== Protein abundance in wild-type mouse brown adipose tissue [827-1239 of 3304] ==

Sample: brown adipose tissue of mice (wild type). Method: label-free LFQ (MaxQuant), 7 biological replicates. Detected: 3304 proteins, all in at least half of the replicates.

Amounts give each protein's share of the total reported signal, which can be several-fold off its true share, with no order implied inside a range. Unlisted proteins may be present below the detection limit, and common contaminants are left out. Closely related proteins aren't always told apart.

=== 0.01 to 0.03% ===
2310061I04Rik protein (2310061I04Rik); Alanine--tRNA ligase, cytoplasmic (Aars1); Mitochondrial potassium channel ATP-binding subunit (Abcb8); ABC-type oligopeptide transporter ABCB9 (Abcb9); ATP-binding cassette sub-family D member 3 (Abcd3); Putative protein-lysine deacylase ABHD14B (Abhd14b); 3-ketoacyl-CoA thiolase A, peroxisomal (Acaa1a); Acyl-Coenzyme A dehydrogenase family, member 12 (Acad12); Low molecular weight phosphotyrosine protein phosphatase (Acp1); Malonate--CoA ligase ACSF3, mitochondrial (Acsf3); Acyl-CoA synthetase short-chain family member 3, mitochondrial (Acss3); Alpha-actinin-2 (Actn2); Alpha-centractin (Actr1a); Actin-related protein 2 (Actr2); Acylphosphatase-2 (Acyp2); Adiponectin (Adipoq); Adenylosuccinate lyase (Adsl); AFG1-like ATPase (Afg1l); Mitochondrial inner membrane m-AAA protease component AFG3L2 (Afg3l2); Acylglycerol kinase, mitochondrial (Agk); Adenosylhomocysteinase (Ahcy); Activator of 90 kDa heat shock protein ATPase homolog 1 (Ahsa1); Aflatoxin B1 aldehyde reductase member 2 (Akr7a2); RAC-beta serine/threonine-protein kinase (Akt2); Delta-aminolevulinic acid dehydratase (Alad); Acidic leucine-rich nuclear phosphoprotein 32 family member B (Anp32b); AP-2 complex subunit alpha-2 (Ap2a2); AP-2 complex subunit beta (Ap2b1); Acylamino-acid-releasing enzyme (Apeh); Methylthioribulose-1-phosphate dehydratase (Apip).
Apolipoprotein A-II (Apoa2); Apolipoprotein A-IV (Apoa4); C->U-editing enzyme APOBEC-2 (Apobec2); Beta-2-glycoprotein 1 (Apoh); ADP-ribosylation factor-like protein 6-interacting protein 1 (Arl6ip1); ADP-ribosylation factor-like protein 8B (Arl8b); Actin-related protein 2/3 complex subunit 1B (Arpc1b); Actin-related protein 2/3 complex subunit 2 (Arpc2); Argininosuccinate lyase (Asl); ATPase family AAA domain-containing protein 3A (Atad3a); Bifunctional purine biosynthesis protein ATIC (Atic); Atlastin-3 (Atl3); BolA-like protein 3 (Bola3); Transcription factor BTF3 (Btf3); Complement C3 (C3); Carbonic anhydrase 1 (Ca1); Calcyclin-binding protein (Cacybp); Calumenin (Calu); Cullin-associated NEDD8-dissociated protein 1 (Cand1); Calpain-2 catalytic subunit (Capn2); Calpain small subunit 1 (Capns1); F-actin-capping protein subunit alpha-1 (Capza1); Probable cysteine--tRNA ligase, mitochondrial (Cars2); Caveolae-associated protein 3 (Cavin3); Coiled-coil domain-containing protein 90B, mitochondrial (Ccdc90b); Cingulin-like protein 1 (Cgnl1); Coiled-coil-helix-coiled-coil-helix domain-containing protein 2 (Chchd2); Mitochondrial intermembrane space import and assembly protein 40 (Chchd4); MICOS complex subunit Mic25 (Chchd6); Coiled-coil-helix-coiled-coil-helix domain-containing protein 7 (Chchd7).
Choline dehydrogenase, mitochondrial (Chdh); Chloride intracellular channel protein 4 (Clic4); Clustered mitochondria protein homolog (Cluh); COX assembly mitochondrial protein homolog (Cmc1); Cytosolic non-specific dipeptidase (Cndp2); Cytochrome c oxidase assembly factor 3 homolog, mitochondrial (Coa3); Collagen alpha-2(VI) chain (Col6a2); Coatomer subunit alpha (Copa); Coatomer subunit beta' (Copb2); Coatomer subunit gamma-1 (Copg1); COP9 signalosome complex subunit 2 (Cops2); Coenzyme Q-binding protein COQ10 homolog B, mitochondrial (Coq10a); 2-methoxy-6-polyprenyl-1,4-benzoquinol methylase, mitochondrial (Coq5); NADPH-dependent 3-demethoxyubiquinone 3-hydroxylase, mitochondrial (Coq7); Coronin-1B (Coro1b); Cytochrome c oxidase subunit 7A2-like, mitochondrial (Cox7a2l); Adapter molecule crk (Crk); Alpha-crystallin B chain (Cryab); Chondroitin sulfate proteoglycan 4 (Cspg4); Cathepsin Z (Ctsz); Cytochrome P450 2B10 (Cyp2b10); Cytochrome P450 (Cyp2d22); DNA damage-binding protein 1 (Ddb1); Triacylglycerol hydrolase DDHD2 (Ddhd2); Dolichyl-diphosphooligosaccharide--protein glycosyltransferase 48 kDa subunit (Ddost); Probable ATP-dependent RNA helicase DDX5 (Ddx5); Derlin-1 (Derl1); DnaJ homolog subfamily A member 1 (Dnaja1); DnaJ homolog subfamily A member 2 (Dnaja2); DnaJ homolog subfamily A member 3, mitochondrial (Dnaja3).
Dynamin-1-like protein (Dnm1l); Cytoplasmic dynein 1 heavy chain 1 (Dync1h1); Elongation factor 1-alpha 2 (Eef1a2); Eukaryotic translation initiation factor 2 subunit 3, X-linked (Eif2s3x/Eif2s3y); Eukaryotic translation initiation factor 3 subunit A (Eif3a); Eukaryotic translation initiation factor 3 subunit B (Eif3b); Eukaryotic initiation factor 4A-II (Eif4a2); Eukaryotic translation initiation factor 4E (Eif4e); ELAV-like protein 1 (Elavl1); Elongin-B (Elob); Very long chain fatty acid elongase 6 (Elovl6); Band 4.1-like protein 2 (Epb41l2); Enhancer of rudimentary homolog (Erh); Erlin-2 (Erlin2); Extended synaptotagmin-1 (Esyt1); Electron transfer flavoprotein regulatory factor 1 (Etfrf1); Fatty acid-binding protein, liver (Fabp1); Oxaloacetate tautomerase FAHD1, mitochondrial (Fahd1); Farnesyl pyrophosphate synthase (Fdps); Fermitin family homolog 2 (Fermt2); Fibrinogen beta chain (Fgb); Fibrinogen gamma chain (Fgg); Four and a half LIM domains protein 1 (Fhl1); Peptidyl-prolyl cis-trans isomerase FKBP3 (Fkbp3); Fucose mutarotase (Fuom); RNA-binding protein FUS (Fus); Ras GTPase-activating protein-binding protein 2 (G3bp2); Galactose mutarotase (Galm); Glutamate--cysteine ligase regulatory subunit (Gclm); ATPase GET3 (Get3).
GMP synthase [glutamine-hydrolyzing] (Gmps); Guanine nucleotide-binding protein subunit alpha-11 (Gna11); Guanine nucleotide-binding protein G(I)/G(S)/G(O) subunit gamma-5 (Gng5); Golgb1 protein (Golgb1); Aspartate aminotransferase, cytoplasmic (Got1); Glycerol-3-phosphate dehydrogenase 1-like protein (Gpd1l); Alanine aminotransferase 1 (Gpt); Glutathione S-transferase theta-2 (Gstt2); Glycogenin-1 (Gyg1); Histone H1.1 (H1-1); H-2 class I histocompatibility antigen, D-B alpha chain (H2-D1); Hydroxyacylglutathione hydrolase, mitochondrial (Hagh); Hepatoma-derived growth factor (Hdgf); Heterogeneous nuclear ribonucleoprotein A1 (Hnrnpa1); Heterogeneous nuclear ribonucleoprotein U-like protein 1 (Hnrnpul1); Heat shock 70 kDa protein 12B (Hspa12b); Hypoxia up-regulated protein 1 (Hyou1); Ig gamma-1 chain C region secreted form (Ighg1); Immunoglobulin heavy constant mu (Ighm); Scaffold protein ILK (Ilk); Inositol monophosphatase 1 (Impa1); Isochorismatase domain-containing protein 1 (Isoc1); Inosine triphosphate pyrophosphatase (Itpa); Lysine--tRNA ligase (Kars1); Importin subunit alpha-3 (Kpna4); GTPase KRas (Kras); Laminin subunit alpha-4 (Lama4); Laminin subunit beta-1 (Lamb1); Lysosome-associated membrane glycoprotein 2 (Lamp2); Probable leucine--tRNA ligase, mitochondrial (Lars2).
Lipid droplet-associated hydrolase (Ldah); LIM domain binding 3 (Ldb3); Probable D-lactate dehydrogenase, mitochondrial (Ldhd); Protein ERGIC-53 (Lman1); U6 snRNA-associated Sm-like protein LSm8 (Lsm8); Leukotriene A-4 hydrolase (Lta4h); S-adenosylmethionine synthase isoform type-2 (Mat2a); Matrin-3 (Matr3); Cell surface glycoprotein MUC18 (Mcam); NADP-dependent malic enzyme, mitochondrial (Me3); Mitochondrial inner membrane protein Mpv17 (Mpv17); Large ribosomal subunit protein uL10m (Mrpl10); Large ribosomal subunit protein bL21m (Mrpl21); Large ribosomal subunit protein uL4m (Mrpl4); Mitochondrial fission process protein 1 (Mtfp1); Murinoglobulin-1 (Mug1); Myosin-binding protein C, slow-type (Mybpc1); Myosin-binding protein C, fast-type (Mybpc2); Myosin-11 (Myh11); Myosin-14 (Myh14); Myosin regulatory light chain 2, ventricular/cardiac muscle isoform (Myl2); Myosin light chain 3 (Myl3); Unconventional myosin-XVIIIa (Myo18a); Nucleosome assembly protein 1-like 4 (Nap1l4); ATP-dependent (S)-NAD(P)H-hydrate dehydratase (Naxd); NADH dehydrogenase [ubiquinone] 1 alpha subcomplex subunit 1 (Ndufa1); NADH dehydrogenase [ubiquinone] 1 alpha subcomplex assembly factor 4 (Ndufaf4); Nidogen-1 (Nid1); Nidogen-2 (Nid2); Nucleobindin-1 (Nucb1).
NAD(P)H pyrophosphatase NUDT13, mitochondrial (Nudt13); ADP-sugar pyrophosphatase (Nudt5); Nuclear transport factor 2 (Nutf2); Ornithine aminotransferase, mitochondrial (Oat); OCIA domain-containing protein 1 (Ociad1); Optic atrophy 3 protein homolog (Opa3); 5-oxoprolinase (Oplah); Mitochondrial inner membrane protein OXA1L (Oxa1l); Oxidoreductase NAD-binding domain-containing protein 1 (Oxnad1); Proliferation-associated protein 2G4 (Pa2g4); Protein-L-isoaspartate(D-aspartate) O-methyltransferase (Pcmt1); Prenylcysteine oxidase 1 (Pcyox1); Ethanolamine-phosphate cytidylyltransferase (Pcyt2); Protein disulfide-isomerase A4 (Pdia4); PDZ and LIM domain protein 5 (Pdlim5); Pyridoxal kinase (Pdxk); Phosphoglycerate mutase 2 (Pgam2); Glycerol-3-phosphate phosphatase (Pgp); Pyridoxal phosphate homeostasis protein (Plpbp); Plastin-3 (Pls3); Phosphomannomutase 2 (Pmm2); Mitochondrial-processing peptidase subunit alpha (Pmpca); Podocalyxin (Podxl); Polymerase delta-interacting protein 2 (Poldip2); Serum paraoxonase/arylesterase 1 (Pon1); Serine/threonine-protein phosphatase 2A 56 kDa regulatory subunit alpha isoform (Ppp2r5a); Glucosidase 2 subunit beta (Prkcsh); Proteasome subunit alpha type-1 (Psma1); Proteasome subunit alpha type-4 (Psma4); Proteasome subunit beta type-1 (Psmb1).
Proteasome subunit beta type-2 (Psmb2); Proteasome subunit beta type-3 (Psmb3); Proteasome subunit beta type-4 (Psmb4); Proteasome subunit beta type-5 (Psmb5); Proteasome subunit beta type-7 (Psmb7); 26S proteasome regulatory subunit 4 (Psmc1); 26S proteasome regulatory subunit 7 (Psmc2); 26S proteasome regulatory subunit 8 (Psmc5); 26S proteasome regulatory subunit 10B (Psmc6); 26S proteasome non-ATPase regulatory subunit 1 (Psmd1); 26S proteasome non-ATPase regulatory subunit 11 (Psmd11); 26S proteasome non-ATPase regulatory subunit 12 (Psmd12); 26S proteasome non-ATPase regulatory subunit 13 (Psmd13); 26S proteasome non-ATPase regulatory subunit 4 (Psmd4); 26S proteasome non-ATPase regulatory subunit 6 (Psmd6); 26S proteasome non-ATPase regulatory subunit 7 (Psmd7); Small ribosomal subunit protein mS39 (Ptcd3); Prothymosin alpha (Ptma); Serine/threonine-protein phosphatase 2A activator (Ptpa); Tyrosine-protein phosphatase non-receptor type 11 (Ptpn11); Ras-related protein Rab-18 (Rab18); Ras-related protein Rab-2A (Rab2a); Radixin (Rdx); Mitochondrial Rho GTPase 2 (Rhot2); Ribonuclease inhibitor (Rnh1); Small ribosomal subunit protein uS14 (Rps29); Ras suppressor protein 1 (Rsu1); NAD(P)H oxidoreductase RTN4IP1, mitochondrial (Rtn4ip1); Phosphatidylinositol-3-phosphatase SAC1 (Sacm1l); Deoxynucleoside triphosphate triphosphohydrolase SAMHD1 (Samhd1).
Small COPII coat GTPase SAR1B (Sar1b); Serine--tRNA ligase, cytoplasmic (Sars1); Lysosome membrane protein 2 (Scarb2); Succinate dehydrogenase assembly factor 2, mitochondrial (Sdhaf2); Epimerase family protein SDR39U1 (Sdr39u1); Selenide, water dikinase 1 (Sephs1); Septin-2 (Septin2); Septin-7 (Septin7); Septin-9 (Septin9); Serine hydrolase-like protein (Serhl); Antithrombin-III (Serpinc1); Protein SET (Set); Splicing factor, proline- and glutamine-rich (Sfpq); Sideroflexin-5 (Sfxn5); Sphingosine-1-phosphate lyase 1 (Sgpl1); Endophilin-B1 (Sh3glb1); S-phase kinase-associated protein 1 (Skp1); Mitochondrial nicotinamide adenine dinucleotide transporter SLC25A51 (Slc25a51); Long-chain fatty acid transport protein 1 (Slc27a1); SRA stem-loop-interacting RNA-binding protein, mitochondrial (Slirp); Gamma-synuclein (Sncg); Small nuclear ribonucleoprotein Sm D1 (Snrpd1); Small nuclear ribonucleoprotein Sm D3 (Snrpd3); Sorting nexin-2 (Snx2); Sarcalumenin (Srl); Serine/arginine-rich splicing factor 2 (Srsf2); Serine/arginine-rich splicing factor 3 (Srsf3); Metalloreductase STEAP4 (Steap4); Stromal interaction molecule 1 (Stim1); Small ubiquitin-related modifier 2 (Sumo2).
Sulfite oxidase, mitochondrial (Suox); Surfeit locus protein 1 (Surf1); Synapse-associated protein 1 (Syap1); Heterogeneous nuclear ribonucleoprotein Q (Syncrip); Translational activator of cytochrome c oxidase 1 (Taco1); Tubulin-specific chaperone A (Tbca); Transcription factor A, mitochondrial (Tfam); Protein-glutamine gamma-glutamyltransferase 2 (Tgm2); L-threonine aldolase (Tha1); Mitochondrial import inner membrane translocase subunit Tim10 (Timm10); Calcium load-activated calcium channel (Tmco1); Transmembrane emp24 domain-containing protein 4 (Tmed4); Transmembrane emp24 domain-containing protein 5 (Tmed5); Transmembrane emp24 domain-containing protein 7 (Tmed7); Transmembrane protein 11, mitochondrial (Tmem11); Transmembrane protein 205 (Tmem205); Transmembrane protein 43 (Tmem43); Lamina-associated polypeptide 2, isoforms alpha/zeta (Tmpo); Troponin T, slow skeletal muscle (Tnnt1); Tensin-1 (Tns1); Mitochondrial import receptor subunit TOM40 homolog (Tomm40); Mitochondrial import receptor subunit TOM70 (Tomm70); Tumor protein D54 (Tpd52l2); Tropomyosin alpha-4 chain (Tpm4); Tubulin polymerization-promoting protein family member 3 (Tppp3); Trafficking regulator of GLUT4 1 (Trarg1); Tetratricopeptide repeat protein 38 (Ttc38); Tubulin alpha-8 chain (Tuba8); Thioredoxin reductase 1, cytoplasmic (Txnrd1); Ubiquitin-conjugating enzyme E2 D2 (Ube2d2/Ube2d3).
Ubiquitin-conjugating enzyme E2 L3 (Ube2l3); Ubiquitin-conjugating enzyme E2 variant 1 (Ube2v1); Ubiquilin-1 (Ubqln1); Ubiquinol-cytochrome c reductase complex assembly factor 1 (Uqcc1); Uroporphyrinogen decarboxylase (Urod); Utrophin (Utrn); Synaptic vesicle membrane protein VAT-1 homolog (Vat1); Intermembrane lipid transfer protein VPS13C (Vps13c); Vacuolar protein sorting-associated protein 26A (Vps26a); Vacuolar protein sorting-associated protein 29 (Vps29); Vacuolar protein sorting-associated protein 35 (Vps35); Vacuolar protein sorting-associated protein VTA1 homolog (Vta1); Exportin-1 (Xpo1); Protein YIPF3 (Yipf3); 14-3-3 protein eta (Ywhah); BUB3-interacting and GLEBS motif-containing protein ZNF207 (Znf207).

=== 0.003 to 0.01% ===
Peroxisomal acyl-coenzyme A oxidase 1 (Acox1); Acyl-coenzyme A synthetase ACSM3, mitochondrial (Acsm3); F-actin cross-linking protein (Actn1); Adenylosuccinate synthetase isozyme 2 (Adss2); Annexin A1 (Anxa1); Annexin A3 (Anxa3); Annexin A7 (Anxa7); Apolipoprotein E (Apoe); Coatomer subunit delta (Arcn1); Actin-related protein 2/3 complex subunit 3 (Arpc3); Sodium/potassium-transporting ATPase subunit alpha-1 (Atp1a1); V-type proton ATPase subunit G 1 (Atp6v1g1).
ATP synthase mitochondrial F1 complex assembly factor 2 (Atpaf2); Bcl-2-associated transcription factor 1 (Bclaf1); Bisphosphoglycerate mutase (Bpgm); Carbonic anhydrase 5B, mitochondrial (Ca5b); Chloride intracellular channel protein 5 (Clic5); Collagen alpha-1(XV) chain (Col15a1); Cytochrome c oxidase assembly protein COX20, mitochondrial (Cox20); Quinone oxidoreductase-like protein 2 (Cryzl2); CXXC motif containing zinc binding protein (Czib); Dystroglycan 1 (Dag1); Small ribosomal subunit protein mS29 (Dap3); Dynactin subunit 2 (Dctn2).
ATP-dependent RNA helicase A (Dhx9); DnaJ homolog subfamily C member 11 (Dnajc11); Dual specificity protein phosphatase 3 (Dusp3); Cytoplasmic dynein 1 light intermediate chain 1 (Dync1li1); Peroxisomal bifunctional enzyme (Ehhadh); Eukaryotic translation initiation factor 1 (Eif1); Eukaryotic translation initiation factor 2 subunit 2 (Eif2s2); Eukaryotic translation initiation factor 3 subunit F (Eif3f); Eukaryotic translation initiation factor 3 subunit H (Eif3h); Eukaryotic translation initiation factor 3 subunit J-A (Eif3j1/Eif3j2); Eukaryotic translation initiation factor 3 subunit L (Eif3l); Epoxide hydrolase 1 (Ephx1).
Adrenodoxin, mitochondrial (Fdx1); Glycerol-3-phosphate acyltransferase 1, mitochondrial (Gpam); Glycosylphosphatidylinositol-anchored high density lipoprotein-binding protein 1 (Gpihbp1); Eukaryotic peptide chain release factor GTP-binding subunit ERF3A (Gspt1); Immunoglobulin heavy constant gamma 2B (Ighg2b); Inositol monophosphatase 2 (Impa2); Kelch domain-containing protein 7A (Klhdc7a); LIM and SH3 domain protein 1 (Lasp1); Vesicular integral-membrane protein VIP36 (Lman2); Microtubule-associated protein RP/EB family member 1 (Mapre1); Methyl-CpG-binding protein 2 (Mecp2); Methylmalonic aciduria type A homolog, mitochondrial (Mmaa).
Mannose-P-dolichol utilization defect 1 protein (Mpdu1); 55 kDa erythrocyte membrane protein (Mpp1); Large ribosomal subunit protein uL15m (Mrpl15); Large ribosomal subunit protein uL3m (Mrpl3); Large ribosomal subunit protein mL37 (Mrpl37); Small ribosomal subunit protein uS11m (Mrps11); Small ribosomal subunit protein uS17m (Mrps17); Small ribosomal subunit protein bS21m (Mrps21); Small ribosomal subunit protein mS26 (Mrps26); Small ribosomal subunit protein mS27 (Mrps27); NADH-ubiquinone oxidoreductase chain 2 (mt-Nd2); Mitochondrial carrier homolog 1 (Mtch1).
Exosome RNA helicase MTR4 (Mtrex); Myosin regulatory light polypeptide 9 (Myl9); Myosin light chain kinase, smooth muscle (Mylk); Myomesin 2 (Myom2); Deaminated glutathione amidase (Nit1); Glycylpeptide N-tetradecanoyltransferase 1 (Nmt1); Puromycin-sensitive aminopeptidase (Npepps); Osteoclast-stimulating factor 1 (Ostf1); Platelet-activating factor acetylhydrolase IB subunit alpha2 (Pafah1b2); Plasminogen (Plg); Ribose-phosphate pyrophosphokinase 1 (Prps1/Prps2); 26S proteasome regulatory subunit 6B (Psmc4).
26S proteasome non-ATPase regulatory subunit 14 (Psmd14); 26S proteasome non-ATPase regulatory subunit 2 (Psmd2); 26S proteasome non-ATPase regulatory subunit 3 (Psmd3); UV excision repair protein RAD23 homolog B (Rad23b); Ran-specific GTPase-activating protein (Ranbp1); Serine hydrolase RBBP9 (Rbbp9); E3 ubiquitin-protein ligase RNF123 (Rnf123); Protein S100-A4 (S100a4); Protein SCO1 homolog, mitochondrial (Sco1); Protein transport protein Sec61 subunit beta (Sec61b); Slc35a4; Amino acid transporter heavy chain SLC3A2 (Slc3a2).
Staphylococcal nuclease domain-containing protein 1 (Snd1); Extracellular superoxide dismutase [Cu-Zn] (Sod3); Sorcin (Sri); Serine/arginine-rich splicing factor 1 (Srsf1); Stomatin (Stom); Serine-threonine kinase receptor-associated protein (Strap); Syntaxin-12 (Stx12); Mitochondrial import inner membrane translocase subunit Tim9 (Timm9); Transmembrane emp24 domain-containing protein 2 (Tmed2); Thymosin beta-4 (Tmsb4x); Cdc42-interacting protein 4 (Trip10); Ubiquitin carboxyl-terminal hydrolase 5 (Usp5).
Vesicle-associated membrane protein 3 (Vamp3).